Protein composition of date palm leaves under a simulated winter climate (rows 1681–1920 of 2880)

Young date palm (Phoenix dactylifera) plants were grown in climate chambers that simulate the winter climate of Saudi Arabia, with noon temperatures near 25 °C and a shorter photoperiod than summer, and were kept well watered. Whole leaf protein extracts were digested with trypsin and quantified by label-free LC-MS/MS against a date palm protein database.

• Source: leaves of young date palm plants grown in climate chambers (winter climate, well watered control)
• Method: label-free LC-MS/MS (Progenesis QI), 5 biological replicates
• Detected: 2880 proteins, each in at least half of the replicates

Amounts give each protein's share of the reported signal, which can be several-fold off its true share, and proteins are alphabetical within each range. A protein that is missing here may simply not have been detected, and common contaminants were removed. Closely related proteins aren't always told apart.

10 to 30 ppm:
{"Gene or accession": "XP_008775110.1", "Protein": "proteasome subunit beta type-2-B"}
{"Gene or accession": "XP_008775218.1", "Protein": "uridine 5'-monophosphate synthase-like"}
{"Gene or accession": "XP_008775306.1", "Protein": "60S ribosomal protein L17"}
{"Gene or accession": "XP_008775578.1", "Protein": "mitochondrial import receptor subunit TOM20-like"}
{"Gene or accession": "XP_008775706.1", "Protein": "V-type proton ATPase subunit d2"}
{"Gene or accession": "XP_008775714.1", "Protein": "peptide methionine sulfoxide reductase B3, chloroplastic-like"}
{"Gene or accession": "XP_008775928.2", "Protein": "probable peroxygenase 5, partial"}
{"Gene or accession": "XP_008776050.1", "Protein": "aminopeptidase M1-B-like"}
{"Gene or accession": "XP_008776051.1", "Protein": "aminopeptidase M1-B-like isoform X1"}
{"Gene or accession": "XP_008776502.1", "Protein": "actin-depolymerizing factor 7"}
{"Gene or accession": "XP_008776760.1", "Protein": "DNA damage-binding protein 1a isoform X1"}
{"Gene or accession": "XP_008777422.1", "Protein": "tropinone reductase homolog At5g06060-like"}
{"Gene or accession": "XP_008777706.1", "Protein": "protein ACCUMULATION AND REPLICATION OF CHLOROPLASTS 6, chloroplastic"}
{"Gene or accession": "XP_008777772.1", "Protein": "pyruvate kinase 1, cytosolic-like"}
{"Gene or accession": "XP_008777905.2", "Protein": "thylakoid lumenal 17.9 kDa protein, chloroplastic"}
{"Gene or accession": "XP_008778136.2", "Protein": "pentatricopeptide repeat-containing protein At1g80270, mitochondrial-like"}
{"Gene or accession": "XP_008778513.1", "Protein": "ABC transporter F family member 3"}
{"Gene or accession": "XP_008778709.1", "Protein": "DEAD-box ATP-dependent RNA helicase 6"}
{"Gene or accession": "XP_008778852.1", "Protein": "dihydroxy-acid dehydratase, chloroplastic"}
{"Gene or accession": "XP_008779422.1", "Protein": "transmembrane emp24 domain-containing protein p24delta4-like"}
{"Gene or accession": "XP_008779452.1", "Protein": "anthranilate synthase alpha subunit 1, chloroplastic-like"}
{"Gene or accession": "XP_008780639.1", "Protein": "NAP1-related protein 2-like"}
{"Gene or accession": "XP_008781017.1", "Protein": "leucoanthocyanidin reductase-like"}
{"Gene or accession": "XP_008781063.1", "Protein": "glucose-6-phosphate 1-dehydrogenase 4, chloroplastic isoform X1"}
{"Gene or accession": "XP_008781111.1", "Protein": "cytochrome c oxidase subunit 5C"}
{"Gene or accession": "XP_008781238.1", "Protein": "cytochrome P450 71A1-like isoform X1"}
{"Gene or accession": "XP_008781302.1", "Protein": "HMG1/2-like protein"}
{"Gene or accession": "XP_008781625.1", "Protein": "psbP domain-containing protein 2, chloroplastic"}
{"Gene or accession": "XP_008782057.1", "Protein": "enolase 1, chloroplastic"}
{"Gene or accession": "XP_008782163.1", "Protein": "phospho-2-dehydro-3-deoxyheptonate aldolase 2, chloroplastic-like"}
{"Gene or accession": "XP_008782224.1", "Protein": "methylcrotonoyl-CoA carboxylase beta chain, mitochondrial isoform X1"}
{"Gene or accession": "XP_008782310.1", "Protein": "reticulon-like protein B1"}
{"Gene or accession": "XP_008782319.1", "Protein": "18.1 kDa class I heat shock protein-like"}
{"Gene or accession": "XP_008782386.1", "Protein": "heat shock 70 kDa protein 17"}
{"Gene or accession": "XP_008782542.1", "Protein": "eukaryotic initiation factor 4A-15-like"}
{"Gene or accession": "XP_008782632.1", "Protein": "uroporphyrinogen decarboxylase"}
{"Gene or accession": "XP_008782697.1", "Protein": "probable LRR receptor-like serine/threonine-protein kinase At1g06840"}
{"Gene or accession": "XP_008783221.1", "Protein": "ABC transporter E family member 2-like isoform X1"}
{"Gene or accession": "XP_008783368.1", "Protein": "carboxymethylenebutenolidase homolog"}
{"Gene or accession": "XP_008783409.1", "Protein": "subtilisin-like protease SBT3.17"}
{"Gene or accession": "XP_008783595.1", "Protein": "ATP phosphoribosyltransferase, chloroplastic-like isoform X1"}
{"Gene or accession": "XP_008783642.1", "Protein": "photosynthetic NDH subunit of subcomplex B 4, chloroplastic"}
{"Gene or accession": "XP_008783644.1", "Protein": "phototropin-1A isoform X1"}
{"Gene or accession": "XP_008783873.1", "Protein": "isocitrate dehydrogenase"}
{"Gene or accession": "XP_008783917.1", "Protein": "GDSL esterase/lipase At5g45920"}
{"Gene or accession": "XP_008783947.1", "Protein": "uncharacterized protein LOC103703026"}
{"Gene or accession": "XP_008784186.1", "Protein": "40S ribosomal protein S10-1-like"}
{"Gene or accession": "XP_008784451.1", "Protein": "acyl-coenzyme A oxidase 3, peroxisomal-like"}
{"Gene or accession": "XP_008784556.1", "Protein": "protein translation factor SUI1 homolog 2-like"}
{"Gene or accession": "XP_008784587.1", "Protein": "triosephosphate isomerase, cytosolic-like"}
{"Gene or accession": "XP_008784613.1", "Protein": "ATP-dependent zinc metalloprotease FTSH 8, mitochondrial-like"}
{"Gene or accession": "XP_008784700.1", "Protein": "ras-related protein RABH1b isoform X2"}
{"Gene or accession": "XP_008784909.1", "Protein": "probable pinoresinol-lariciresinol reductase 3 isoform X1"}
{"Gene or accession": "XP_008785033.1", "Protein": "ubiquinol oxidase 2, mitochondrial-like"}
{"Gene or accession": "XP_008785124.1", "Protein": "uncharacterized protein LOC103703878"}
{"Gene or accession": "XP_008785151.1", "Protein": "putative G3BP-like protein"}
{"Gene or accession": "XP_008785258.1", "Protein": "small nuclear ribonucleoprotein Sm D2-like"}
{"Gene or accession": "XP_008785478.2", "Protein": "uncharacterized protein LOC103704106"}
{"Gene or accession": "XP_008785824.1", "Protein": "VAMP-like protein YKT61"}
{"Gene or accession": "XP_008785934.1", "Protein": "eukaryotic translation initiation factor 5A-2-like isoform X1"}
{"Gene or accession": "XP_008785955.1", "Protein": "LYR motif-containing protein 4B"}
{"Gene or accession": "XP_008786083.1", "Protein": "sec-independent protein translocase protein TATA, chloroplastic-like"}
{"Gene or accession": "XP_008786165.2", "Protein": "NADH dehydrogenase [ubiquinone] flavoprotein 2, mitochondrial"}
{"Gene or accession": "XP_008786222.1", "Protein": "NAD-dependent malic enzyme 62 kDa isoform, mitochondrial"}
{"Gene or accession": "XP_008786242.1", "Protein": "argininosuccinate lyase, chloroplastic"}
{"Gene or accession": "XP_008786407.1", "Protein": "ras-related protein RABA2a-like"}
{"Gene or accession": "XP_008786522.1", "Protein": "uncharacterized aarF domain-containing protein kinase At4g31390, chloroplastic"}
{"Gene or accession": "XP_008786540.1", "Protein": "pathogen-related protein-like"}
{"Gene or accession": "XP_008786787.1", "Protein": "alpha-L-arabinofuranosidase 1-like"}
{"Gene or accession": "XP_008786873.1", "Protein": "cysteine proteinase inhibitor 12-like"}
{"Gene or accession": "XP_008787621.1", "Protein": "ATP synthase subunit beta, mitochondrial-like"}
{"Gene or accession": "XP_008787716.1", "Protein": "4-coumarate--CoA ligase-like 5 isoform X2"}
{"Gene or accession": "XP_008787725.1", "Protein": "isopentenyl-diphosphate Delta-isomerase I isoform X1"}
{"Gene or accession": "XP_008787899.1", "Protein": "actin-like"}
{"Gene or accession": "XP_008788037.1", "Protein": "bifunctional bis(5'-adenosyl)-triphosphatase/adenylylsulfatase FHIT"}
{"Gene or accession": "XP_008788045.1", "Protein": "NAD(P)H-quinone oxidoreductase subunit N, chloroplastic"}
{"Gene or accession": "XP_008788092.1", "Protein": "uncharacterized protein LOC103705955 isoform X1"}
{"Gene or accession": "XP_008788122.1", "Protein": "probable prefoldin subunit 4"}
{"Gene or accession": "XP_008788243.1", "Protein": "crocetin glucosyltransferase 2-like isoform X1"}
{"Gene or accession": "XP_008788293.1", "Protein": "guanosine nucleotide diphosphate dissociation inhibitor 2"}
{"Gene or accession": "XP_008788431.1", "Protein": "alpha-mannosidase-like"}
{"Gene or accession": "XP_008788568.1", "Protein": "isoflavone reductase-like protein"}
{"Gene or accession": "XP_008788597.1", "Protein": "serine/threonine-protein kinase STN8, chloroplastic isoform X1"}
{"Gene or accession": "XP_008788729.1", "Protein": "tricetin 3',4',5'-O-trimethyltransferase"}
{"Gene or accession": "XP_008789134.1", "Protein": "ERBB-3 BINDING PROTEIN 1-like"}
{"Gene or accession": "XP_008789244.1", "Protein": "annexin D5"}
{"Gene or accession": "XP_008789356.1", "Protein": "ubiquitin domain-containing protein DSK2b-like"}
{"Gene or accession": "XP_008789695.1", "Protein": "ras GTPase-activating protein-binding protein 1-like"}
{"Gene or accession": "XP_008789739.1", "Protein": "elongation factor 1-gamma 2"}
{"Gene or accession": "XP_008789872.1", "Protein": "beta-glucosidase 22-like"}
{"Gene or accession": "XP_008789985.1", "Protein": "peptide-N4-(N-acetyl-beta-glucosaminyl)asparagine amidase A-like"}
{"Gene or accession": "XP_008790006.1", "Protein": "protein transport protein SEC13 homolog B-like"}
{"Gene or accession": "XP_008790241.1", "Protein": "uncharacterized protein LOC103707504"}
{"Gene or accession": "XP_008790560.1", "Protein": "cytochrome b5-like"}
{"Gene or accession": "XP_008790721.1", "Protein": "dihydrolipoyllysine-residue succinyltransferase component of 2-oxoglutarate dehydrogenase complex 1, mitochondrial-like"}
{"Gene or accession": "XP_008790863.1", "Protein": "pathogenesis-related protein 1-like"}
{"Gene or accession": "XP_008790868.1", "Protein": "fumarate hydratase 1, mitochondrial-like"}
{"Gene or accession": "XP_008791091.1", "Protein": "dihydrolipoyllysine-residue succinyltransferase component of 2-oxoglutarate dehydrogenase complex 1, mitochondrial-like isoform X1"}
{"Gene or accession": "XP_008791157.1", "Protein": "U5 small nuclear ribonucleoprotein 40 kDa protein"}
{"Gene or accession": "XP_008791240.1", "Protein": "synaptotagmin-5-like"}
{"Gene or accession": "XP_008791316.1", "Protein": "phosphoserine phosphatase, chloroplastic"}
{"Gene or accession": "XP_008791328.1", "Protein": "uncharacterized protein LOC103708264"}
{"Gene or accession": "XP_008791636.1", "Protein": "uncharacterized protein LOC103708479 isoform X1"}
{"Gene or accession": "XP_008791993.1", "Protein": "serine/threonine-protein phosphatase 5"}
{"Gene or accession": "XP_008792113.1", "Protein": "serine-threonine kinase receptor-associated protein-like"}
{"Gene or accession": "XP_008792645.1", "Protein": "polyadenylate-binding protein RBP45-like"}
{"Gene or accession": "XP_008792825.1", "Protein": "beta-glucosidase 1-like"}
{"Gene or accession": "XP_008792977.1", "Protein": "N-alpha-acetyltransferase 16, NatA auxiliary subunit-like"}
{"Gene or accession": "XP_008793066.1", "Protein": "acyl-coenzyme A oxidase 4, peroxisomal"}
{"Gene or accession": "XP_008793172.1", "Protein": "uncharacterized protein DDB_G0288133-like"}
{"Gene or accession": "XP_008793195.1", "Protein": "xaa-Pro dipeptidase"}
{"Gene or accession": "XP_008793237.1", "Protein": "60S ribosomal protein L13a-4"}
{"Gene or accession": "XP_008793789.1", "Protein": "uncharacterized protein LOC103710007 isoform X1"}
{"Gene or accession": "XP_008793927.1", "Protein": "60S ribosomal protein L3-2"}
{"Gene or accession": "XP_008794331.1", "Protein": "myosin-9"}
{"Gene or accession": "XP_008794522.1", "Protein": "probable plastid-lipid-associated protein 12, chloroplastic isoform X3"}
{"Gene or accession": "XP_008794656.1", "Protein": "FK506-binding protein 2-like"}
{"Gene or accession": "XP_008794676.1", "Protein": "histone deacetylase complex subunit SAP18"}
{"Gene or accession": "XP_008794749.1", "Protein": "subtilisin-like protease SBT5.3"}
{"Gene or accession": "XP_008794804.1", "Protein": "vesicle-associated protein 1-1-like"}
{"Gene or accession": "XP_008794858.1", "Protein": "ATP synthase subunit delta', mitochondrial-like"}
{"Gene or accession": "XP_008795302.1", "Protein": "far upstream element-binding protein 2-like isoform X2"}
{"Gene or accession": "XP_008795745.1", "Protein": "photosynthetic NDH subunit of lumenal location 1, chloroplastic isoform X1"}
{"Gene or accession": "XP_008795749.2", "Protein": "CDK5RAP3-like protein"}
{"Gene or accession": "XP_008795916.1", "Protein": "tryptophan--tRNA ligase, chloroplastic/mitochondrial isoform X2"}
{"Gene or accession": "XP_008795940.1", "Protein": "isoflavone reductase-like protein"}
{"Gene or accession": "XP_008796036.1", "Protein": "very-long-chain 3-oxoacyl-CoA reductase 1-like"}
{"Gene or accession": "XP_008796097.1", "Protein": "polyadenylate-binding protein RBP45"}
{"Gene or accession": "XP_008796760.1", "Protein": "probable aldo-keto reductase 1"}
{"Gene or accession": "XP_008796768.1", "Protein": "ferredoxin-1"}
{"Gene or accession": "XP_008797127.1", "Protein": "uncharacterized protein LOC103712392"}
{"Gene or accession": "XP_008797589.1", "Protein": "uncharacterized protein LOC103712748"}
{"Gene or accession": "XP_008797878.1", "Protein": "ras-related protein RIC1"}
{"Gene or accession": "XP_008797888.1", "Protein": "PITH domain-containing protein 1 isoform X1"}
{"Gene or accession": "XP_008798217.1", "Protein": "peroxisomal 2,4-dienoyl-CoA reductase"}
{"Gene or accession": "XP_008798227.1", "Protein": "phosphoglycerate kinase, cytosolic"}
{"Gene or accession": "XP_008798531.1", "Protein": "nucleolin-like isoform X1"}
{"Gene or accession": "XP_008798676.1", "Protein": "acidic endochitinase-like"}
{"Gene or accession": "XP_008799011.1", "Protein": "caffeoyl-CoA O-methyltransferase"}
{"Gene or accession": "XP_008799068.1", "Protein": "target of Myb protein 1-like"}
{"Gene or accession": "XP_008799268.1", "Protein": "uncharacterized protein At2g17340-like"}
{"Gene or accession": "XP_008799507.1", "Protein": "nifU-like protein 4, mitochondrial, partial"}
{"Gene or accession": "XP_008800660.1", "Protein": "60S ribosomal protein L6-like"}
{"Gene or accession": "XP_008800699.1", "Protein": "aspartic proteinase oryzasin-1-like isoform X1"}
{"Gene or accession": "XP_008800743.1", "Protein": "LOW QUALITY PROTEIN: DNA gyrase subunit B, chloroplastic/mitochondrial-like"}
{"Gene or accession": "XP_008800839.1", "Protein": "protein LOW PSII ACCUMULATION 1, chloroplastic isoform X1"}
{"Gene or accession": "XP_008800845.1", "Protein": "40S ribosomal protein S21-like isoform X2"}
{"Gene or accession": "XP_008800859.1", "Protein": "electron transfer flavoprotein subunit alpha, mitochondrial"}
{"Gene or accession": "XP_008801435.1", "Protein": "biotin carboxylase 2, chloroplastic"}
{"Gene or accession": "XP_008801441.1", "Protein": "aspartate--tRNA ligase 2, cytoplasmic-like"}
{"Gene or accession": "XP_008801662.1", "Protein": "xylulose kinase"}
{"Gene or accession": "XP_008801692.1", "Protein": "40S ribosomal protein S2-3-like"}
{"Gene or accession": "XP_008801944.1", "Protein": "LOW QUALITY PROTEIN: probable glucan 1,3-alpha-glucosidase"}
{"Gene or accession": "XP_008802063.1", "Protein": "uncharacterized protein LOC103716014"}
{"Gene or accession": "XP_008802289.1", "Protein": "ADP-ribosylation factor-like protein 8B isoform X1"}
{"Gene or accession": "XP_008802392.1", "Protein": "heterogeneous nuclear ribonucleoprotein 1"}
{"Gene or accession": "XP_008802423.1", "Protein": "UDP-glucose:glycoprotein glucosyltransferase"}
{"Gene or accession": "XP_008802578.1", "Protein": "chlorophyll a-b binding protein 4, chloroplastic-like"}
{"Gene or accession": "XP_008802624.1", "Protein": "pyruvate kinase, cytosolic isozyme"}
{"Gene or accession": "XP_008802675.1", "Protein": "probable Xaa-Pro aminopeptidase P isoform X1"}
{"Gene or accession": "XP_008802708.1", "Protein": "LL-diaminopimelate aminotransferase, chloroplastic-like"}
{"Gene or accession": "XP_008802995.1", "Protein": "protein MODIFIER OF SNC1 11-like isoform X1"}
{"Gene or accession": "XP_008803010.1", "Protein": "V-type proton ATPase subunit E-like"}
{"Gene or accession": "XP_008803063.1", "Protein": "2-keto-3-deoxy-L-rhamnonate aldolase-like"}
{"Gene or accession": "XP_008803064.1", "Protein": "uncharacterized protein LOC103716725"}
{"Gene or accession": "XP_008803355.1", "Protein": "uncharacterized protein LOC103716929"}
{"Gene or accession": "XP_008803398.1", "Protein": "GDSL esterase/lipase 5-like"}
{"Gene or accession": "XP_008803665.1", "Protein": "prohibitin-1, mitochondrial-like"}
{"Gene or accession": "XP_008803974.1", "Protein": "uncharacterized oxidoreductase SP_1686 isoform X1"}
{"Gene or accession": "XP_008804082.1", "Protein": "60S ribosomal protein L7a-1-like"}
{"Gene or accession": "XP_008804129.1", "Protein": "40S ribosomal protein S7"}
{"Gene or accession": "XP_008804229.1", "Protein": "GDSL esterase/lipase At3g26430-like isoform X1"}
{"Gene or accession": "XP_008804326.1", "Protein": "importin-5-like"}
{"Gene or accession": "XP_008805109.1", "Protein": "biotin carboxyl carrier protein of acetyl-CoA carboxylase, chloroplastic-like isoform X1"}
{"Gene or accession": "XP_008805242.1", "Protein": "internal alternative NAD(P)H-ubiquinone oxidoreductase A1, mitochondrial-like"}
{"Gene or accession": "XP_008805400.1", "Protein": "protein TIC 22, chloroplastic"}
{"Gene or accession": "XP_008805444.1", "Protein": "uncharacterized protein LOC103718412 isoform X1"}
{"Gene or accession": "XP_008805489.1", "Protein": "sister chromatid cohesion protein PDS5 homolog A isoform X1"}
{"Gene or accession": "XP_008806094.1", "Protein": "N-carbamoylputrescine amidase"}
{"Gene or accession": "XP_008806133.1", "Protein": "uncharacterized protein LOC103718903"}
{"Gene or accession": "XP_008806201.1", "Protein": "ruvB-like 2"}
{"Gene or accession": "XP_008806218.1", "Protein": "THO complex subunit 4D-like isoform X1"}
{"Gene or accession": "XP_008806258.1", "Protein": "multicopper oxidase LPR1"}
{"Gene or accession": "XP_008806622.1", "Protein": "uncharacterized protein LOC103719253"}
{"Gene or accession": "XP_008806985.1", "Protein": "cytochrome c"}
{"Gene or accession": "XP_008807135.1", "Protein": "prostaglandin E synthase 2 isoform X1"}
{"Gene or accession": "XP_008807190.1", "Protein": "tubulin beta chain-like"}
{"Gene or accession": "XP_008807200.1", "Protein": "dipeptidyl aminopeptidase 4-like"}
{"Gene or accession": "XP_008807997.1", "Protein": "chaperonin CPN60-like 2, mitochondrial isoform X2"}
{"Gene or accession": "XP_008808023.1", "Protein": "ATP sulfurylase 1, chloroplastic-like"}
{"Gene or accession": "XP_008808159.1", "Protein": "uncharacterized protein LOC103720295 isoform X1"}
{"Gene or accession": "XP_008808242.2", "Protein": "26S protease regulatory subunit 6A homolog"}
{"Gene or accession": "XP_008808248.1", "Protein": "endo-1,3"}
{"Gene or accession": "XP_008808360.1", "Protein": "V-type proton ATPase subunit d2-like"}
{"Gene or accession": "XP_008808472.1", "Protein": "phosphatidylserine decarboxylase proenzyme 2-like isoform X1"}
{"Gene or accession": "XP_008808492.1", "Protein": "histone deacetylase 14"}
{"Gene or accession": "XP_008808923.1", "Protein": "17.1 kDa class II heat shock protein-like"}
{"Gene or accession": "XP_008808935.1", "Protein": "mitogen-activated protein kinase kinase 2-like isoform X1"}
{"Gene or accession": "XP_008809095.1", "Protein": "10-deacetylbaccatin III 10-O-acetyltransferase-like"}
{"Gene or accession": "XP_008809439.1", "Protein": "probable 26S proteasome non-ATPase regulatory subunit 3"}
{"Gene or accession": "XP_008809552.1", "Protein": "SUMO-activating enzyme subunit 1B-1-like"}
{"Gene or accession": "XP_008809999.1", "Protein": "putative glucose-6-phosphate 1-epimerase isoform X1"}
{"Gene or accession": "XP_008810936.1", "Protein": "reticulon-like protein B5"}
{"Gene or accession": "XP_008811230.1", "Protein": "early nodulin-like protein 1"}
{"Gene or accession": "XP_008811258.1", "Protein": "calcyclin-binding protein-like"}
{"Gene or accession": "XP_008811353.1", "Protein": "26S proteasome non-ATPase regulatory subunit 14 homolog"}
{"Gene or accession": "XP_008811446.1", "Protein": "SKP1-like protein 1A"}
{"Gene or accession": "XP_008811774.1", "Protein": "nascent polypeptide-associated complex subunit alpha-like protein 1"}
{"Gene or accession": "XP_008811839.1", "Protein": "uncharacterized TPR repeat-containing protein At1g05150-like"}
{"Gene or accession": "XP_008812040.1", "Protein": "vacuolar protein sorting-associated protein 2 homolog 1-like"}
{"Gene or accession": "XP_008812099.1", "Protein": "chitinase 1-like"}
{"Gene or accession": "XP_008812256.1", "Protein": "catalase isozyme B"}
{"Gene or accession": "XP_008812306.1", "Protein": "divinyl chlorophyllide a 8-vinyl-reductase, chloroplastic"}
{"Gene or accession": "XP_008812326.1", "Protein": "pheophorbide a oxygenase, chloroplastic"}
{"Gene or accession": "XP_008812400.1", "Protein": "uncharacterized protein LOC103723298"}
{"Gene or accession": "XP_008812488.1", "Protein": "probable 6-phosphogluconolactonase 4, chloroplastic"}
{"Gene or accession": "XP_008812537.1", "Protein": "citrate synthase, glyoxysomal"}
{"Gene or accession": "XP_008812593.1", "Protein": "iron-sulfur cluster assembly scaffold protein IscU-like"}
{"Gene or accession": "XP_008812717.1", "Protein": "MICOS complex subunit MIC60-like isoform X1"}
{"Gene or accession": "XP_008812733.1", "Protein": "vacuolar protein sorting-associated protein 32 homolog 2"}
{"Gene or accession": "XP_008812960.1", "Protein": "WD repeat-containing protein VIP3"}
{"Gene or accession": "XP_008813095.2", "Protein": "protochlorophyllide-dependent translocon component 52, chloroplastic-like"}
{"Gene or accession": "XP_008813279.1", "Protein": "threonine--tRNA ligase, chloroplastic/mitochondrial 2 isoform X1"}
{"Gene or accession": "XP_017696108.1", "Protein": "endo-1,3"}
{"Gene or accession": "XP_017697060.1", "Protein": "ABC transporter I family member 6, chloroplastic-like"}
{"Gene or accession": "XP_017697412.1", "Protein": "protein DETOXIFICATION 41"}
{"Gene or accession": "XP_017698308.1", "Protein": "probable proteasome inhibitor isoform X2"}
{"Gene or accession": "XP_017698402.1", "Protein": "serine carboxypeptidase-like 18 isoform X2"}
{"Gene or accession": "XP_017699395.1", "Protein": "proteasome subunit alpha type-1-like"}
{"Gene or accession": "XP_017699886.1", "Protein": "palmitoyl-protein thioesterase 1"}
{"Gene or accession": "XP_017700174.1", "Protein": "LOW QUALITY PROTEIN: probable methionine--tRNA ligase"}
{"Gene or accession": "XP_017700814.1", "Protein": "putative receptor-like protein kinase At4g00960 isoform X2"}
{"Gene or accession": "XP_017701293.1", "Protein": "probable inorganic phosphate transporter 1-8"}
{"Gene or accession": "XP_017701550.1", "Protein": "dihydrolipoyl dehydrogenase 2, chloroplastic-like"}
{"Gene or accession": "XP_017701737.1", "Protein": "putative UPF0481 protein At3g02645"}
{"Gene or accession": "XP_017701764.1", "Protein": "E3 ubiquitin-protein ligase UPL1-like"}
{"Gene or accession": "XP_017702091.1", "Protein": "uncharacterized protein LOC103724124"}
{"Gene or accession": "XP_017702142.1", "Protein": "uncharacterized protein LOC103723066"}
{"Gene or accession": "XP_017702282.1", "Protein": "uncharacterized protein LOC103723765"}
{"Gene or accession": "XP_017702475.1", "Protein": "LOW QUALITY PROTEIN: 3-isopropylmalate dehydratase large subunit-like"}